**ZFYVE21 (FYVE-type domain-containing protein) in Gallus gallus [A0A1D5P9F4]**

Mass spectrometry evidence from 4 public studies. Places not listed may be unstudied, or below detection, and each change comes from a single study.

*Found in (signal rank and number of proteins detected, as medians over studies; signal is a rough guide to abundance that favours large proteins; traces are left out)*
- midbrain — rank 2100 of 5800 (1 study)
- liver — rank 3200 of 5300 (1 study)
- DT40 cells — rank 4100 of 6100 (1 study)

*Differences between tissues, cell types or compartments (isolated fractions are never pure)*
- Gallus gallus embryo cells | migrasomes (collagen) vs cell body | 1.4-fold lower (n=3)
- Gallus gallus embryo cells | migrasomes (trypsin) vs cell body | 1.4-fold lower (n=2)